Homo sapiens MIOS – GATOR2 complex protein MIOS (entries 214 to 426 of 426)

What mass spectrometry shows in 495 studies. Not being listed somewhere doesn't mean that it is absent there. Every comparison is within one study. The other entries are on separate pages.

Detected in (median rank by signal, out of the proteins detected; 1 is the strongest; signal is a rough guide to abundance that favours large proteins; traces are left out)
pancreatic cancer cells  #3800 of 7000 (2 studies, 3600 to 4000)
A549 cells  #4000 of 7400 (15 studies, middle half 3700 to 4100)
U1 cells (Homo sapiens with Human immunodeficiency virus 1)  #3700 of 6400 (1 study)
K562 cells  #3800 of 7000 (15 studies, middle half 2800 to 4000)
A549-hACE2 cells (Homo sapiens with Severe acute respiratory syndrome coronavirus 2)  #3800 of 6700 (1 study)
OECM-1 cells  #3800 of 6700 (1 study)
colon goblet cells  #3800 of 6800 (1 study)
1BR3-hTERT cells  #4000 of 7400 (1 study)
bronchial epithelial cells  #3400 of 5500 (1 study)
exocrine pancreas parenchyma  #3600 of 5900 (1 study)
brain  #3400 of 5500 (2 studies, 3000 to 3800)
ovarian tumor  #4000 of 7300 (3 studies, 3500 to 5200)
A431 cells  #4100 of 8000 (2 studies, 3800 to 4500)
heart left ventricle  #3800 of 6800 (2 studies, 3700 to 3900)
AGS cells  #3400 of 5300 (3 studies, 3100 to 4300)
SD-1 cells  #3500 of 5700 (1 study)
pluripotent stem cells  #3500 of 5600 (1 study)
myocardium  #3600 of 6000 (1 study)
synovial membrane  #3900 of 7000 (1 study)
PSN1 cells  #4400 of 8900 (1 study)
A549-hACE2 cells  #3800 of 6700 (1 study)
neural stem cells  #4300 of 8400 (2 studies)
substantia nigra  #3400 of 5200 (1 study)
PL-21 cells  #3600 of 5700 (1 study)
GAMG cells  #3900 of 7000 (2 studies, 3600 to 4300)
umbilical vein endothelial cells  #3800 of 6500 (1 study)
glioblastoma cells  #4000 of 7200 (3 studies, 3000 to 5500)
iPSC-derived cardiac cells  #3900 of 6800 (1 study)
Calu-3 cells (Homo sapiens with Severe acute respiratory syndrome coronavirus 2)  #4100 of 7400 (3 studies, 2900 to 4200)
SK-N-BE(2) cells (Homo sapiens with Human alphaherpesvirus 3)  #3500 of 5600 (1 study)
COR-L24 cells  #4400 of 8500 (1 study)
U-937 cells  #3800 of 6400 (3 studies, 2400 to 3900)
bladder cancer cell lines  #3300 of 4900 (1 study)
A549-ACE2 cells (Homo sapiens with Severe acute respiratory syndrome-related coronavirus)  #3300 of 4800 (1 study)
Ewing sarcoma cells  #4100 of 7300 (1 study)
SW620 cells  #3900 of 6800 (3 studies, 3600 to 4100)
bronchial epithelial cells (Homo sapiens with Severe acute respiratory syndrome coronavirus 2)  #3500 of 5400 (1 study)
Jurkat cells  #4200 of 7500 (9 studies, middle half 4000 to 4700)
liver metastasis  #4100 of 7000 (1 study)
HT-29 cells  #4400 of 8300 (4 studies, 2500 to 5900)
MRC-5 cells (Homo sapiens with Simian adenovirus Y25 with Severe acute respiratory syndrome coronavirus 2)  #3700 of 5900 (1 study)
SW480 cells  #4200 of 7400 (6 studies, 3400 to 4500)
colorectal tumor  #4900 of 10000 (1 study)
A-498 cells  #4200 of 7400 (1 study)
EOL-1 cells  #3700 of 5900 (1 study)
HCT116 cells  #4200 of 7500 (8 studies, middle half 3700 to 5000)
SK-MEL-2 cells  #4400 of 8000 (1 study)
MCF7 and T47D cells  #4200 of 7400 (1 study)
cardiac organoids  #4000 of 6600 (1 study)
bronchial epithelial cells (Homo sapiens with Severe acute respiratory syndrome-related coronavirus)  #3600 of 5400 (1 study)
T-ALL cells  #4300 of 7500 (1 study)
Calu-3 cells  #4200 of 7400 (2 studies, 4100 to 4400)
MRC-5 cells  #3800 of 5900 (1 study)
skin fibroblasts  #3700 of 5700 (3 studies, 650 to 5400)
temporal cortex  #3600 of 5300 (1 study)
hippocampus  #3600 of 5300 (1 study)
SW1990 cells  #4100 of 7000 (1 study)
skin organoid epidermis  #4200 of 7100 (1 study)
hepatic stellate cells  #4000 of 6400 (1 study)
OPM-2 cells  #4500 of 8100 (1 study)
22Rv1 cells  #4100 of 6700 (3 studies, 2900 to 4200)
K029A cells  #4000 of 6600 (1 study)
colon organoids  #4300 of 7500 (1 study)
neural progenitor cells  #4300 of 7500 (2 studies, 4300 to 4400)
KM12C cells  #4100 of 6800 (1 study)
A549-ACE2 cells (Homo sapiens with Severe acute respiratory syndrome coronavirus 2)  #4000 of 6300 (1 study)
PANC-1 cells  #4300 of 7200 (4 studies, 3100 to 4800)
HaCaT cells (Homo sapiens with Human alphaherpesvirus 1)  #4100 of 6600 (1 study)
OVCAR-8 cells  #4000 of 6300 (2 studies)
monocyte-derived macrophages  #4000 of 6200 (2 studies, 3300 to 4700)
enteroids  #4000 of 6300 (1 study)
THP-1 cells  #4000 of 6200 (4 studies, 3600 to 4800)
BE(2)-C cells  #4400 of 7400 (1 study)
dermal fibroblasts  #4000 of 6200 (4 studies, 2900 to 5000)
MDA-MB-231 cells  #4300 of 7000 (9 studies, middle half 3300 to 4600)
MIA PaCa-2 cells  #4200 of 6800 (3 studies, 3900 to 4400)
KYSE-270 cells  #4700 of 8300 (1 study)
Huh7 cells  #4500 of 7800 (6 studies, 3300 to 5600)
proximal tubular epithelial cells  #4100 of 6400 (1 study)
A375 cells  #4600 of 8000 (4 studies, 2700 to 4800)
iPSC-derived midbrain progenitor cells  #4200 of 6700 (1 study)
pleura  #3800 of 5500 (1 study)
WM239A cells  #4400 of 7200 (1 study)
LM2 cells  #4400 of 7400 (1 study)
gastric cancer cell lines  #4500 of 7500 (1 study)
CD8+ CAR-T cells  #4200 of 6400 (1 study)
MOLM-13 cells  #4500 of 7600 (2 studies, 4100 to 5000)
BLM cells  #4600 of 7700 (1 study)
colon  #3900 of 5600 (2 studies, 3100 to 4800)
MV4-11 cells  #4400 of 7000 (4 studies, 3900 to 4700)
telencephalic organoids  #4000 of 5900 (1 study)
NCI-H1975 cells  #4700 of 7900 (1 study)
A2780 cells  #4600 of 7600 (2 studies, 4400 to 4700)
induced hepatocytes  #4000 of 5900 (1 study)
IMR-90 cells  #4600 of 7500 (1 study)
MFM223 and MDA-MB-231 cells  #4400 of 6900 (1 study)
dermal microvascular endothelial cells  #4300 of 6700 (2 studies, 4100 to 4500)
A549-ACE2 cells  #4200 of 6300 (1 study)
KM12SM cells  #4300 of 6700 (1 study)
microglia  #4500 of 7200 (1 study)
liver sinusoidal endothelial cells  #4400 of 6800 (1 study)
HFFF2 cells (Homo sapiens with Human betaherpesvirus 5)  #4400 of 6800 (1 study)
PLB-985 cells  #4100 of 5900 (1 study)
OCI-AML3 cells  #4200 of 6000 (1 study)
NCI-H292 cells  #4200 of 6000 (1 study)
Caco-2 cells  #4700 of 7400 (1 study)
HepG2 cells  #5000 of 8200 (9 studies, middle half 4300 to 5400)
Caco-2 cells (Homo sapiens with Severe acute respiratory syndrome coronavirus 2)  #4800 of 7400 (1 study)
HUVEC  #5200 of 8900 (2 studies, 5100 to 5300)
H441 cells  #4900 of 7700 (2 studies, 4600 to 5200)
iPSC-derived astrocytes (Homo sapiens with JC polyomavirus)  #4900 of 7600 (1 study)
fibroblasts (Homo sapiens with human cytomegalovirus)  #4500 of 6600 (1 study)
aortic endothelial cells  #5200 of 8600 (1 study)
GP2d cells  #4600 of 6700 (1 study)
BJ-5ta cells  #4500 of 6400 (1 study)
brain endothelial cells  #5200 of 8500 (1 study)
SK-MEL-147 cells  #5100 of 8000 (1 study)
liver endothelial cells  #5200 of 8400 (1 study)
DAOY cells  #4800 of 7000 (1 study)
prostate cancer cells  #5700 of 9600 (1 study)
NCI-H2030 cells  #5200 of 7900 (1 study)
kidney endothelial cells  #5400 of 8500 (1 study)
MEG-01 cells  #5000 of 7300 (2 studies)
mammary xenograft tumor (Homo sapiens with Mus musculus)  #5300 of 8100 (1 study)
blood outgrowth endothelial cells  #5400 of 8300 (1 study)
cardiac endothelial cells  #5500 of 8400 (1 study)
lung endothelial cells  #5500 of 8500 (1 study)
LPS141 cells  #5400 of 8200 (1 study)
Merkel cell carcinoma xenograft tumor (Homo sapiens with Mus musculus)  #6800 of 11000 (1 study)

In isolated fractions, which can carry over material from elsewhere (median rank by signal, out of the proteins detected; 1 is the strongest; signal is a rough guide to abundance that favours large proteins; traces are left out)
retinal pigment epithelium, mitochondria-enriched fraction  #440 of 4100 (1 study)
fibroblasts, organelles (Homo sapiens with Murine respirovirus)  #980 of 6700 (1 study)
K562 cells, lysosomes  #750 of 3700 (1 study)
fibroblasts, organelles  #1000 of 6700 (1 study)
fibroblasts, cytosol  #1600 of 6100 (1 study)

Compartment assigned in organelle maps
ribosome (UniProt gives lysosome)  SGBS adipocytes, CFBE41o- cells

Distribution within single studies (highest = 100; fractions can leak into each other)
HCC1419 cells 100, MDA-MB-157 cells 77, BT-20 cells 77, T47D cells 72, down to HCC38 cells 45
hepatocytes 100, Kupffer cells 59, hepatic stellate cells 19, liver sinusoidal endothelial cells 13
induced pluripotent stem cells 100, RKO cells 89, HT-29 cells 57
TT cells 100, SU.86.86 cells 78, COR-L24 cells 63, KYSE-270 cells 48
CAL-33 cells 100, HEK293T cells 65, SK-N-AS cells 60, Jurkat cells 43
HLF cells 100, HuH-6 cells 55, HLE cells 53, Hep3B cells 49, down to Huh7 cells 20
AsPC-1 cells 100, PANC-1 cells 93, SW1990 cells 49, HPAC cells 39, down to MIA PaCa-2 cells 27
K562 cells 100, LNCaP cells 98, U2OS cells 85, RKO cells 53, down to A549 cells 19
HLF cells 100, Huh-6 cells 55, HLE cells 53, Hep3B cells 50, down to Huh7 cells 21

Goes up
60 days of differentiation vs undifferentiated stem cells — human neocortex-derived neuroepithelial stem cell cultures — 2.2x (n=3)
90 days of differentiation vs undifferentiated stem cells — human neocortex-derived neuroepithelial stem cell cultures — 1.9x (n=3)
120 days of differentiation vs undifferentiated stem cells — human neocortex-derived neuroepithelial stem cell cultures — 1.6x (n=2)
doxycycline-induced EWSR1-FLI1 knockdown vs untreated — human EW-7 Ewing sarcoma cells with doxycycline-inducible EWSR1-FLI1 shRNA — 1.7x (n=3)
day 11 vs day 7 of culture — human hematopoietic stem cells cultured ex vivo — 4x (n=4)
iPSC 201B7 vs parental dermal fibroblasts — human induced pluripotent stem cells 201B7 vs human dermal fibroblasts HDF1388 in culture — 1.9x (n=3)
co-culture with neural progenitor cells vs spheroids alone — human MCF-7 breast cancer cells FACS-sorted from 3D spheroids — 1.3x (n=4)
long-term estrogen-deprived (LTED) vs parental, both serum-starved and unstimulated — human MCF7 breast cancer cells — 2.6x (n=3)
long-term estrogen-deprived (LTED) cells in their own estrogen-free medium vs parental cells in normal medium — human MCF7 breast cancer cells — 3x (n=3)
long-term estrogen deprivation vs parental regular medium — human MCF7 breast cancer cells — 3.4x (n=3)
IGF1 supplementation vs none, day 10 of differentiation — primary human myotubes differentiated in culture from skeletal muscle myoblasts in serum-free medium — 1.5x (n=4)
aging vs control — human WI-38 fibroblast cells — 1.4x

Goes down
gemcitabine (20 nM, 24 h) vs untreated — human A375 melanoma cells — 2.3x (n=3)
day 70 vs day 0 of differentiation — human cerebral organoids derived from stem cells — 1.5x (n=4)
cortical organoids (BrainPhys medium) vs undifferentiated iPSCs — 10-week cortical organoids differentiated from human induced pluripotent stem cells vs human induced pluripotent stem cells (UCLiOO017-A-1 line) — 3.9x (n=3)
embryoid body differentiation vs undifferentiated stem cells — embryoid bodies differentiated from human H9 embryonic stem cells vs human H9 embryonic stem cells — 1.3x (n=3)
indisulam (24 h) vs DMSO — human HCT116 cells — 1.6x (n=6)
Ngn2-induced neurons (18 days) vs hiPSCs — human hiPSC-derived Ngn2-induced neurons vs human hiPSCs — 2.4x (n=2)
day 2 vs day 0 of neuronal differentiation — H9 human embryonic stem cells differentiating into induced neurons by NGN2 induction — 1.5x (n=2)
day 12 vs day 0 of neuronal differentiation — H9 human embryonic stem cells differentiating into induced neurons by NGN2 induction — 1.3x (n=2)
day 14 of neuronal induction vs undifferentiated iPSCs — human iPSC-derived cells carrying doxycycline-inducible NGN2, cultured feeder-free — 1.8x (n=3)
day 60 vs day 5 of maturation, cTnC D65A mutant — human iPSC-derived cardiomyocytes — quantified only in D65A day 5 (n=3)
iPSC-derived endothelial cells (day 21) vs undifferentiated iPSCs — human iPSC-derived endothelial cells vs human induced pluripotent stem cells — 2.4x (n=3)
day 7 of neuronal differentiation vs undifferentiated iPSCs — human KOLF2.1J iPSCs differentiated into neurons in culture — 1.8x (n=5)
day 10 of neuronal differentiation vs undifferentiated iPSCs — human KOLF2.1J iPSCs differentiated into neurons in culture — 1.7x (n=5)
day 14 of neuronal differentiation vs undifferentiated iPSCs — human KOLF2.1J iPSCs differentiated into neurons in culture — 1.9x (n=5)
day 21 of neuronal differentiation vs undifferentiated iPSCs — human KOLF2.1J iPSCs differentiated into neurons in culture — 2.3x (n=5)
day 28 of neuronal differentiation vs undifferentiated iPSCs — human KOLF2.1J iPSCs differentiated into neurons in culture — 2.9x (n=5)
day 4 of differentiation vs day 0 iPSCs — human Ff-I01 iPSCs differentiated into hepatocyte-like cells in 2D culture — 1.5x (n=2)
day 11 of differentiation vs day 0 iPSCs — human Ff-I01 iPSCs differentiated into hepatocyte-like cells in 2D culture — 1.4x (n=3)
day 13 of differentiation vs day 0 iPSCs — human Ff-I01 iPSCs differentiated into hepatocyte-like cells in 2D culture — 1.3x (n=3)
day 17 of differentiation vs day 0 iPSCs — human Ff-I01 iPSCs differentiated into hepatocyte-like cells in 2D culture — 1.5x (n=2)
day 21 of differentiation vs day 0 iPSCs — human Ff-I01 iPSCs differentiated into hepatocyte-like cells in 2D culture — 1.4x (n=3)
ATP6V1E1 knockdown vs non-targeting control — lysosomes isolated by Lyso-IP from human K562 CRISPRi cells (total lysosomal extract) — 2.5x (n=3)
day 34 vs day 22 of differentiation — kidney organoids differentiated from human induced pluripotent stem cells — 1.7x (n=3)
differentiation day 2 (48 h) vs proliferating myoblasts (day -1) — immortalized human KM155C25 skeletal muscle satellite cells — 1.3x (n=3)
hepatocellular carcinoma tumor vs adjacent non-tumor tissue — liver tissue from patients with hepatocellular carcinoma — 1.5x (n=124)
signet ring carcinoma cells vs non-cancerous epithelial cells — laser-microdissected cells from formalin-fixed prostate tissue of a patient with signet ring cell carcinoma — 1.9x (n=3)
Semliki Forest virus infection vs mock — human THP-1 cells — 1.9x (n=4)

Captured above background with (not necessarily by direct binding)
m6A-methylated ARE probe vs unmethylated probe — RNA probe (GGACU-UUAUU ARE motif) pull-downs from lysates of activated human T cells — 2.3x (n=4, technical repeats)
anti-p110alpha pull-down vs IgG control — immunoprecipitates from human EFE184 endometrial cancer cells — quantified only in p110alpha IP (n=3)
TurboID-TMEM192 vs cytosolic TurboID-NES, both after starvation and replenishment — streptavidin pull-downs of biotinylated proteins from human Flp-In T-REx 293 cells expressing TurboID fusions — 110x (n=3)
wild-type eGFP-FUS co-IP vs FLAG-eGFP control co-IP — anti-GFP co-IPs from human HEK293T cells expressing eGFP-tagged proteins — quantified only in WT FUS (n=3)
P525L eGFP-FUS co-IP vs FLAG-eGFP control co-IP — anti-GFP co-IPs from human HEK293T cells expressing eGFP-tagged proteins — quantified only in P525L FUS (n=3)
GFP-TRIB2 pull-down vs GFP alone — anti-GFP pull-downs from human HEK293T cells transiently expressing GFP-fusion proteins — 2.8x (n=3)
lysosomal APEX2 (LAMP1) vs cytosolic APEX2 (NES) — streptavidin pull-downs of APEX2-biotinylated proteins from human HEK293T cells — 7x (n=3)
late endosome/lysosome APEX2 (LAMTOR1) vs cytosolic APEX2 (NES) — streptavidin pull-downs of APEX2-biotinylated proteins from human HEK293T cells — 3.2x (n=3)
TurboID-PML 3MAS mutant vs TurboID alone — streptavidin pull-downs from human U2OS cell lines stably expressing TurboID constructs — 3.6x (n=3)

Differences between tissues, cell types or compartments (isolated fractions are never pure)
late vs early endosomes, infected without amphotericin B — Homo sapiens A549 cells — 1.8x higher (n=3)
nucleus vs cytosol, resting cells — Homo sapiens CD4+ T cells — 2.7x higher (n=3)
isolated cerebral vessels vs bulk cortical tissue — cortical brain tissue of healthy adult humans — 2.6x higher (n=4)
fibroblasts vs iPSCs — Homo sapiens — 1.6x lower (n=3)
foreskin fibroblasts vs H9 embryonic stem cells — Homo sapiens — 1.5x lower (n=3)
foreskin fibroblasts vs HS980 embryonic stem cells — Homo sapiens — 1.3x lower (n=3)
nuclear vs cytoplasmic fraction, mock-infected — Homo sapiens foreskin fibroblasts — 2.9x higher (n=3)
hepatic stellate cells vs hepatocytes — Homo sapiens — 4.7x lower (n=3)
HLE cells vs PH5CH hepatocytes — Homo sapiens — 1.8x higher (n=3)
HT-29 cells vs iPSCs — Homo sapiens — 1.7x lower (n=3)
liver sinusoidal endothelial cells vs hepatocytes — Homo sapiens — 7x lower (n=3)
nucleus vs whole cell input — human neural stem cells — 1.6x higher (n=4)

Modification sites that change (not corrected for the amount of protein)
S766 phosphorylation (Q9NXC5): cisplatin for 24 h vs untreated, V5-CT45 cells — human OVCAR5 ovarian cancer cells — 2.1x lower (n=4)
S766 phosphorylation (Q9NXC5): vvDD-IL2 vaccinia virus infection vs mock — human PANC-1 pancreatic carcinoma cells — 1.4x lower (n=4)
S766 phosphorylation (Q9NXC5): okadaic acid vs untreated — human retinal pigment epithelial cells — 1.4x lower (n=3)
S766 phosphorylation (Q9NXC5): DYRK1B-SFB overexpression (doxycycline, 36 h) vs DYRK1B control line — human RPE1 epithelial cells — 1.4x lower (n=2)
S766 phosphorylation (Q9NXC5): DYRK1A(WT)-SFB overexpression vs parental — human RPE-1 retinal pigment epithelial cells — 1.6x lower (n=4)
S766 phosphorylation (Q9NXC5): kinase-dead DYRK1A(K188R)-SFB vs wild-type DYRK1A-SFB overexpression — human RPE-1 retinal pigment epithelial cells — 1.5x higher (n=4)
S766 phosphorylation (Q9NXC5): 4 days vs 0 min of differentiation — human pluripotent stem cells differentiating into cerebral organoids — 1.3x lower (n=4)
S766 phosphorylation (Q9NXC5): 8 days vs 0 min of differentiation — human pluripotent stem cells differentiating into cerebral organoids — 1.5x lower (n=4)
S766 phosphorylation (Q9NXC5): MRTX1257 (72 h) vs DMSO — human SW837 colorectal cancer cells — 1.5x lower (n=4)